== Myosin light chain alkali (Mlc1), Drosophila melanogaster [P06742] ==

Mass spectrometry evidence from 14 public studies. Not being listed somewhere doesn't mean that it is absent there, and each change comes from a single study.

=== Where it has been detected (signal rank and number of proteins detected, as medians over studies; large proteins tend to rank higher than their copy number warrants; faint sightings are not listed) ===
- flight muscle  #23 of 2200 (1 study)
- female reproductive tract  #24 of 1700 (1 study)
- whole body  #39 of 3100 (3 studies, 35 to 1300)
- prepupa  #110 of 6900 (1 study)
- head  #160 of 4600 (4 studies, 61 to 270)
- larva  #580 of 5100 (2 studies, 18 to 1100)
- midgut  #550 of 1400 (3 studies, 260 to 930)
- male accessory gland  #740 of 1500 (1 study)
- testis  #1600 of 5700 (1 study)